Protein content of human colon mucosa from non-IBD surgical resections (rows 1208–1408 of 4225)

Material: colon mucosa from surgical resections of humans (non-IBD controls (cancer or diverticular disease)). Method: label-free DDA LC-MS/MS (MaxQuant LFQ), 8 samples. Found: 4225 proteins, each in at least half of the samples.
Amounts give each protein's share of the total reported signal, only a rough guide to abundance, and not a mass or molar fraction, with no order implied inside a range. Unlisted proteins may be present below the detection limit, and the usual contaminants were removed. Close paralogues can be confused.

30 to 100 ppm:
{"gene name": "ABCC3", "accession": "O15438", "description": "ATP-binding cassette sub-family C member 3"}
{"gene name": "ACAA1", "accession": "P09110", "description": "3-ketoacyl-CoA thiolase, peroxisomal"}
{"gene name": "ACAD9", "accession": "Q9H845", "description": "Complex I assembly factor ACAD9, mitochondrial"}
{"gene name": "ACSL1", "accession": "P33121", "description": "Long-chain-fatty-acid--CoA ligase 1"}
{"gene name": "ACY1", "accession": "Q03154", "description": "Aminoacylase-1"}
{"gene name": "ADAM10", "accession": "O14672", "description": "Disintegrin and metalloproteinase domain-containing protein 10"}
{"gene name": "AGL", "accession": "P35573", "description": "Glycogen debranching enzyme"}
{"gene name": "AK1", "accession": "P00568", "description": "Adenylate kinase isoenzyme 1"}
{"gene name": "AKR7A3", "accession": "O95154", "description": "Aldo-keto reductase family 7 member A3"}
{"gene name": "ANXA13", "accession": "P27216", "description": "Annexin A13"}
{"gene name": "AP2A2", "accession": "O94973", "description": "AP-2 complex subunit alpha-2"}
{"gene name": "ARFIP1", "accession": "P53367", "description": "Arfaptin-1"}
{"gene name": "ARL6IP5", "accession": "O75915", "description": "PRA1 family protein 3"}
{"gene name": "ARRB1", "accession": "P49407", "description": "Beta-arrestin-1"}
{"gene name": "ATP13A1", "accession": "Q9HD20", "description": "Endoplasmic reticulum transmembrane helix translocase"}
{"gene name": "ATP5MF", "accession": "P56134", "description": "ATP synthase F(0) complex subunit f, mitochondrial"}
{"gene name": "BCLAF1", "accession": "Q9NYF8", "description": "Bcl-2-associated transcription factor 1"}
{"gene name": "BUB3", "accession": "O43684", "description": "Mitotic checkpoint protein BUB3"}
{"gene name": "C11orf54", "accession": "Q9H0W9", "description": "Ester hydrolase C11orf54"}
{"gene name": "CA12", "accession": "O43570", "description": "Carbonic anhydrase 12"}
{"gene name": "CAD", "accession": "P27708", "description": "Multifunctional protein CAD"}
{"gene name": "CASP1", "accession": "P29466", "description": "Caspase-1"}
{"gene name": "CD163L1", "accession": "Q9NR16", "description": "Scavenger receptor cysteine-rich type 1 protein M160"}
{"gene name": "CD46", "accession": "P15529", "description": "Membrane cofactor protein"}
{"gene name": "CD47", "accession": "Q08722", "description": "Leukocyte surface antigen CD47"}
{"gene name": "CD74", "accession": "P04233", "description": "HLA class II histocompatibility antigen gamma chain"}
{"gene name": "CDC5L", "accession": "Q99459", "description": "Cell division cycle 5-like protein"}
{"gene name": "CDK5RAP3", "accession": "Q96JB5", "description": "CDK5 regulatory subunit-associated protein 3"}
{"gene name": "CHD4", "accession": "Q14839", "description": "Chromodomain-helicase-DNA-binding protein 4"}
{"gene name": "CISD1", "accession": "Q9NZ45", "description": "CDGSH iron-sulfur domain-containing protein 1"}
{"gene name": "CLIP2", "accession": "Q9UDT6", "description": "CAP-Gly domain-containing linker protein 2"}
{"gene name": "CMA1", "accession": "P23946", "description": "Chymase"}
{"gene name": "COPE", "accession": "O14579", "description": "Coatomer subunit epsilon"}
{"gene name": "COQ9", "accession": "O75208", "description": "Ubiquinone biosynthesis protein COQ9, mitochondrial"}
{"gene name": "CPVL", "accession": "Q9H3G5", "description": "Probable serine carboxypeptidase CPVL"}
{"gene name": "CRIP1", "accession": "P50238", "description": "Cysteine-rich protein 1"}
{"gene name": "CRIP2", "accession": "P52943", "description": "Cysteine-rich protein 2"}
{"gene name": "CTBP1", "accession": "Q13363", "description": "C-terminal-binding protein 1"}
{"gene name": "CTSG", "accession": "P08311", "description": "Cathepsin G"}
{"gene name": "DDX5", "accession": "P17844", "description": "Probable ATP-dependent RNA helicase DDX5"}
{"gene name": "DDX6", "accession": "P26196", "description": "Probable ATP-dependent RNA helicase DDX6"}
{"gene name": "DHRS7", "accession": "Q9Y394", "description": "Dehydrogenase/reductase SDR family member 7"}
{"gene name": "DHRS9", "accession": "Q9BPW9", "description": "Dehydrogenase/reductase SDR family member 9"}
{"gene name": "DHX15", "accession": "O43143", "description": "ATP-dependent RNA helicase DHX15"}
{"gene name": "DNAJB1", "accession": "P25685", "description": "DnaJ homolog subfamily B member 1"}
{"gene name": "DNAJB11", "accession": "Q9UBS4", "description": "DnaJ homolog subfamily B member 11"}
{"gene name": "DNM1L", "accession": "O00429", "description": "Dynamin-1-like protein"}
{"gene name": "DYNC1LI2", "accession": "O43237", "description": "Cytoplasmic dynein 1 light intermediate chain 2"}
{"gene name": "EIF2S2", "accession": "P20042", "description": "Eukaryotic translation initiation factor 2 subunit 2"}
{"gene name": "EIF3G", "accession": "O75821", "description": "Eukaryotic translation initiation factor 3 subunit G"}
{"gene name": "EIF3K", "accession": "Q9UBQ5", "description": "Eukaryotic translation initiation factor 3 subunit K"}
{"gene name": "EIF4B", "accession": "P23588", "description": "Eukaryotic translation initiation factor 4B"}
{"gene name": "EIF4H", "accession": "Q15056", "description": "Eukaryotic translation initiation factor 4H"}
{"gene name": "ENSP00000275418", "accession": "ENSP00000275418", "description": ""}
{"gene name": "ENSP00000331817", "accession": "ENSP00000331817", "description": ""}
{"gene name": "ENSP00000357555", "accession": "ENSP00000357555", "description": ""}
{"gene name": "ENSP00000404606", "accession": "ENSP00000404606", "description": ""}
{"gene name": "ENSP00000409322", "accession": "ENSP00000409322", "description": ""}
{"gene name": "FABP2", "accession": "P12104", "description": "Fatty acid-binding protein, intestinal"}
{"gene name": "FAM114A1", "accession": "Q8IWE2", "description": "Protein NOXP20"}
{"gene name": "FBL", "accession": "P22087", "description": "rRNA 2'-O-methyltransferase fibrillarin"}
{"gene name": "FLOT1", "accession": "O75955", "description": "Flotillin-1"}
{"gene name": "FLOT2", "accession": "Q14254", "description": "Flotillin-2"}
{"gene name": "G3BP2", "accession": "Q9UN86", "description": "Ras GTPase-activating protein-binding protein 2"}
{"gene name": "GALE", "accession": "Q14376", "description": "UDP-glucose 4-epimerase"}
{"gene name": "GATC", "accession": "O43716", "description": "Glutamyl-tRNA(Gln) amidotransferase subunit C, mitochondrial"}
{"gene name": "GDPD3", "accession": "Q7L5L3", "description": "Lysophospholipase D GDPD3"}
{"gene name": "GIPC1", "accession": "O14908", "description": "PDZ domain-containing protein GIPC1"}
{"gene name": "GLB1", "accession": "P16278", "description": "Beta-galactosidase"}
{"gene name": "GLIPR2", "accession": "Q9H4G4", "description": "Golgi-associated plant pathogenesis-related protein 1"}
{"gene name": "GLRX", "accession": "P35754", "description": "Glutaredoxin-1"}
{"gene name": "GLS", "accession": "O94925", "description": "Glutaminase kidney isoform, mitochondrial"}
{"gene name": "GMPS", "accession": "P49915", "description": "GMP synthase [glutamine-hydrolyzing]"}
{"gene name": "GNAI3", "accession": "P08754", "description": "Guanine nucleotide-binding protein G(i) subunit alpha-3"}
{"gene name": "GNAS", "accession": "P63092", "description": "Guanine nucleotide-binding protein G(s) subunit alpha isoforms short"}
{"gene name": "GNG12", "accession": "Q9UBI6", "description": "Guanine nucleotide-binding protein G(I)/G(S)/G(O) subunit gamma-12"}
{"gene name": "GSTM2", "accession": "P28161", "description": "Glutathione S-transferase Mu 2"}
{"gene name": "GUSB", "accession": "P08236", "description": "Beta-glucuronidase"}
{"gene name": "GYG1", "accession": "P46976", "description": "Glycogenin-1"}
{"gene name": "HDAC1", "accession": "Q13547", "description": "Histone deacetylase 1"}
{"gene name": "HEBP1", "accession": "Q9NRV9", "description": "Heme-binding protein 1"}
{"gene name": "HM13", "accession": "Q8TCT9", "description": "Signal peptide peptidase"}
{"gene name": "HSD17B2", "accession": "P37059", "description": "17-beta-hydroxysteroid dehydrogenase type 2"}
{"gene name": "IGKV3-20", "accession": "P01619", "description": "Immunoglobulin kappa variable 3-20"}
{"gene name": "IMPA1", "accession": "P29218", "description": "Inositol monophosphatase 1"}
{"gene name": "ITGB2", "accession": "P05107", "description": "Integrin beta-2"}
{"gene name": "KIF13B", "accession": "Q9NQT8", "description": "Kinesin-like protein KIF13B"}
{"gene name": "LAMA4", "accession": "Q16363", "description": "Laminin subunit alpha-4"}
{"gene name": "LIN7C", "accession": "Q9NUP9", "description": "Protein lin-7 homolog C"}
{"gene name": "LMO7", "accession": "Q8WWI1", "description": "LIM domain only protein 7"}
{"gene name": "LRRC47", "accession": "Q8N1G4", "description": "Leucine-rich repeat-containing protein 47"}
{"gene name": "LTF", "accession": "P02788", "description": "Lactotransferrin"}
{"gene name": "LYPLA1", "accession": "O75608", "description": "Acyl-protein thioesterase 1"}
{"gene name": "MACF1", "accession": "Q9UPN3", "description": "Microtubule-actin cross-linking factor 1, isoforms 1/2/3/4/5"}
{"gene name": "MAT2A", "accession": "P31153", "description": "S-adenosylmethionine synthase isoform type-2"}
{"gene name": "MCU", "accession": "Q8NE86", "description": "Calcium uniporter protein, mitochondrial"}
{"gene name": "MESD", "accession": "Q14696", "description": "LRP chaperone MESD"}
{"gene name": "MGST3", "accession": "O14880", "description": "Glutathione S-transferase 3, mitochondrial"}
{"gene name": "MRC1", "accession": "P22897", "description": "Macrophage mannose receptor 1"}
{"gene name": "MT-CO3", "accession": "P00414", "description": "Cytochrome c oxidase subunit 3"}
{"gene name": "MTPN", "accession": "P58546", "description": "Myotrophin"}
{"gene name": "MYO18A", "accession": "Q92614", "description": "Unconventional myosin-XVIIIa"}
{"gene name": "NDUFA4", "accession": "O00483", "description": "Cytochrome c oxidase subunit NDUFA4"}
{"gene name": "NDUFB10", "accession": "O96000", "description": "NADH dehydrogenase [ubiquinone] 1 beta subcomplex subunit 10"}
{"gene name": "NDUFB7", "accession": "P17568", "description": "NADH dehydrogenase [ubiquinone] 1 beta subcomplex subunit 7"}
{"gene name": "NDUFS5", "accession": "O43920", "description": "NADH dehydrogenase [ubiquinone] iron-sulfur protein 5"}
{"gene name": "NDUFV2", "accession": "P19404", "description": "NADH dehydrogenase [ubiquinone] flavoprotein 2, mitochondrial"}
{"gene name": "NES", "accession": "P48681", "description": "Nestin"}
{"gene name": "NID1", "accession": "P14543", "description": "Nidogen-1"}
{"gene name": "NOP56", "accession": "O00567", "description": "Nucleolar protein 56"}
{"gene name": "NOP58", "accession": "Q9Y2X3", "description": "Nucleolar protein 58"}
{"gene name": "NPC2", "accession": "P61916", "description": "NPC intracellular cholesterol transporter 2"}
{"gene name": "NUDT21", "accession": "O43809", "description": "Cleavage and polyadenylation specificity factor subunit 5"}
{"gene name": "OXCT1", "accession": "P55809", "description": "Succinyl-CoA:3-ketoacid coenzyme A transferase 1, mitochondrial"}
{"gene name": "PDLIM3", "accession": "Q53GG5", "description": "PDZ and LIM domain protein 3"}
{"gene name": "PDXK", "accession": "O00764", "description": "Pyridoxal kinase"}
{"gene name": "PITPNA", "accession": "Q00169", "description": "Phosphatidylinositol transfer protein alpha isoform"}
{"gene name": "PITPNB", "accession": "P48739", "description": "Phosphatidylinositol transfer protein beta isoform"}
{"gene name": "PITRM1", "accession": "Q5JRX3", "description": "Presequence protease, mitochondrial"}
{"gene name": "PLCB3", "accession": "Q01970", "description": "1-phosphatidylinositol 4,5-bisphosphate phosphodiesterase beta-3"}
{"gene name": "PLVAP", "accession": "Q9BX97", "description": "Plasmalemma vesicle-associated protein"}
{"gene name": "PLXNB2", "accession": "O15031", "description": "Plexin-B2"}
{"gene name": "PMM2", "accession": "O15305", "description": "Phosphomannomutase 2"}
{"gene name": "PPP1R12A", "accession": "O14974", "description": "Protein phosphatase 1 regulatory subunit 12A"}
{"gene name": "PPP1R7", "accession": "Q15435", "description": "Protein phosphatase 1 regulatory subunit 7"}
{"gene name": "PRPS1", "accession": "P60891", "description": "Ribose-phosphate pyrophosphokinase 1"}
{"gene name": "PSMB2", "accession": "P49721", "description": "Proteasome subunit beta type-2"}
{"gene name": "PSMB6", "accession": "P28072", "description": "Proteasome subunit beta type-6"}
{"gene name": "PSPC1", "accession": "Q8WXF1", "description": "Paraspeckle component 1"}
{"gene name": "PYGL", "accession": "P06737", "description": "Glycogen phosphorylase, liver form"}
{"gene name": "QDPR", "accession": "P09417", "description": "Dihydropteridine reductase"}
{"gene name": "RAB1B", "accession": "Q9H0U4", "description": "Ras-related protein Rab-1B"}
{"gene name": "RAB25", "accession": "P57735", "description": "Ras-related protein Rab-25"}
{"gene name": "RAB27A", "accession": "P51159", "description": "Ras-related protein Rab-27A"}
{"gene name": "RANBP2", "accession": "P49792", "description": "E3 SUMO-protein ligase RanBP2"}
{"gene name": "RBBP4", "accession": "Q09028", "description": "Histone-binding protein RBBP4"}
{"gene name": "RER1", "accession": "O15258", "description": "Protein RER1"}
{"gene name": "RNF40", "accession": "O75150", "description": "E3 ubiquitin-protein ligase BRE1B"}
{"gene name": "RPA1", "accession": "P27694", "description": "Replication protein A 70 kDa DNA-binding subunit"}
{"gene name": "RPL18A", "accession": "Q02543", "description": "Large ribosomal subunit protein eL20"}
{"gene name": "RRAS", "accession": "P10301", "description": "Ras-related protein R-Ras"}
{"gene name": "RSU1", "accession": "Q15404", "description": "Ras suppressor protein 1"}
{"gene name": "S100A13", "accession": "Q99584", "description": "Protein S100-A13"}
{"gene name": "SACM1L", "accession": "Q9NTJ5", "description": "Phosphatidylinositol-3-phosphatase SAC1"}
{"gene name": "SAFB", "accession": "Q15424", "description": "Scaffold attachment factor B1"}
{"gene name": "SCARB2", "accession": "Q14108", "description": "Lysosome membrane protein 2"}
{"gene name": "SCO1", "accession": "O75880", "description": "Protein SCO1 homolog, mitochondrial"}
{"gene name": "SEC61B", "accession": "P60468", "description": "Protein transport protein Sec61 subunit beta"}
{"gene name": "SERPINF1", "accession": "P36955", "description": "Pigment epithelium-derived factor"}
{"gene name": "SF3A3", "accession": "Q12874", "description": "Splicing factor 3A subunit 3"}
{"gene name": "SFXN1", "accession": "Q9H9B4", "description": "Sideroflexin-1"}
{"gene name": "SFXN3", "accession": "Q9BWM7", "description": "Sideroflexin-3"}
{"gene name": "SH3BP1", "accession": "Q9Y3L3", "description": "SH3 domain-binding protein 1"}
{"gene name": "SH3GLB1", "accession": "Q9Y371", "description": "Endophilin-B1"}
{"gene name": "SHMT1", "accession": "P34896", "description": "Serine hydroxymethyltransferase, cytosolic"}
{"gene name": "SHTN1", "accession": "A0MZ66", "description": "Shootin-1"}
{"gene name": "SLC25A6", "accession": "P12236", "description": "ADP/ATP translocase 3"}
{"gene name": "SMARCC2", "accession": "Q8TAQ2", "description": "SWI/SNF complex subunit SMARCC2"}
{"gene name": "SMC3", "accession": "Q9UQE7", "description": "Structural maintenance of chromosomes protein 3"}
{"gene name": "SNRPA1", "accession": "P09661", "description": "U2 small nuclear ribonucleoprotein A'"}
{"gene name": "SNRPD3", "accession": "P62318", "description": "Small nuclear ribonucleoprotein Sm D3"}
{"gene name": "SNX1", "accession": "Q13596", "description": "Sorting nexin-1"}
{"gene name": "SORD", "accession": "Q00796", "description": "Sorbitol dehydrogenase"}
{"gene name": "SPCS2", "accession": "Q15005", "description": "Signal peptidase complex subunit 2"}
{"gene name": "SPTB", "accession": "P11277", "description": "Spectrin beta chain, erythrocytic"}
{"gene name": "SRP14", "accession": "P37108", "description": "Signal recognition particle 14 kDa protein"}
{"gene name": "SRP68", "accession": "Q9UHB9", "description": "Signal recognition particle subunit SRP68"}
{"gene name": "SRP72", "accession": "O76094", "description": "Signal recognition particle subunit SRP72"}
{"gene name": "SRPRB", "accession": "Q9Y5M8", "description": "Signal recognition particle receptor subunit beta"}
{"gene name": "SSR1", "accession": "P43307", "description": "Translocon-associated protein subunit alpha"}
{"gene name": "SSRP1", "accession": "Q08945", "description": "FACT complex subunit SSRP1"}
{"gene name": "ST14", "accession": "Q9Y5Y6", "description": "Suppressor of tumorigenicity 14 protein"}
{"gene name": "STARD10", "accession": "Q9Y365", "description": "START domain-containing protein 10"}
{"gene name": "STX7", "accession": "O15400", "description": "Syntaxin-7"}
{"gene name": "SYAP1", "accession": "Q96A49", "description": "Synapse-associated protein 1"}
{"gene name": "SYNE2", "accession": "Q8WXH0", "description": "Nesprin-2"}
{"gene name": "SYNM", "accession": "O15061", "description": "Synemin"}
{"gene name": "TBCB", "accession": "Q99426", "description": "Tubulin-folding cofactor B"}
{"gene name": "TCEA1", "accession": "P23193", "description": "Transcription elongation factor A protein 1"}
{"gene name": "TEP1", "accession": "Q99973", "description": "Telomerase protein component 1"}
{"gene name": "TGFB1I1", "accession": "O43294", "description": "Transforming growth factor beta-1-induced transcript 1 protein"}
{"gene name": "THY1", "accession": "P04216", "description": "Thy-1 membrane glycoprotein"}
{"gene name": "TM9SF4", "accession": "Q92544", "description": "Transmembrane 9 superfamily member 4"}
{"gene name": "TMEM43", "accession": "Q9BTV4", "description": "Transmembrane protein 43"}
{"gene name": "TOR1AIP1", "accession": "Q5JTV8", "description": "Torsin-1A-interacting protein 1"}
{"gene name": "TPPP3", "accession": "Q9BW30", "description": "Tubulin polymerization-promoting protein family member 3"}
{"gene name": "TRA2B", "accession": "P62995", "description": "Transformer-2 protein homolog beta"}
{"gene name": "TRPM4", "accession": "Q8TD43", "description": "Transient receptor potential cation channel subfamily M member 4"}
{"gene name": "TTLL12", "accession": "Q14166", "description": "Tubulin--tyrosine ligase-like protein 12"}
{"gene name": "TUBA4A", "accession": "P68366", "description": "Tubulin alpha-4A chain"}
{"gene name": "UAP1", "accession": "Q16222", "description": "UDP-N-acetylhexosamine pyrophosphorylase"}
{"gene name": "UBA2", "accession": "Q9UBT2", "description": "SUMO-activating enzyme subunit 2"}
{"gene name": "UBA6", "accession": "A0AVT1", "description": "Ubiquitin-like modifier-activating enzyme 6"}
{"gene name": "UBE2K", "accession": "P61086", "description": "Ubiquitin-conjugating enzyme E2 K"}
{"gene name": "UCHL3", "accession": "P15374", "description": "Ubiquitin carboxyl-terminal hydrolase isozyme L3"}
{"gene name": "UFM1", "accession": "P61960", "description": "Ubiquitin-fold modifier 1"}
{"gene name": "UQCRQ", "accession": "O14949", "description": "Cytochrome b-c1 complex subunit 8"}
{"gene name": "VILL", "accession": "O15195", "description": "Villin-like protein"}
{"gene name": "VPS13C", "accession": "Q709C8", "description": "Intermembrane lipid transfer protein VPS13C"}
{"gene name": "VWF", "accession": "P04275", "description": "von Willebrand factor"}
{"gene name": "WASF2", "accession": "Q9Y6W5", "description": "Actin-binding protein WASF2"}